# PSMB5 – Proteasome subunit beta in Equus caballus [A0A5F5Q1R3]

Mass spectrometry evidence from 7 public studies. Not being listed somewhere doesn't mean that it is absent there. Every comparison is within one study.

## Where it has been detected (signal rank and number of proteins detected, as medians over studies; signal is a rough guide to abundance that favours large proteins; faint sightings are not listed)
right atrium — no. 680 of 3900 (2 studies, 630 to 740)
right ventricle — no. 780 of 4600 (1 study)
left ventricle — no. 790 of 3600 (2 studies, 610 to 960)
left atrium — no. 730 of 3100 (3 studies, 640 to 860)
myofibroblasts — no. 780 of 3200 (1 study)
seminal plasma — no. 340 of 550 (1 study)
articular cartilage — no. 890 of 3000 (1 study)
deep digital flexor tendon — no. 1500 of 3900 (1 study)
common digital extensor tendon — no. 1800 of 3800 (1 study)
superficial digital flexor tendon — no. 1900 of 4600 (1 study)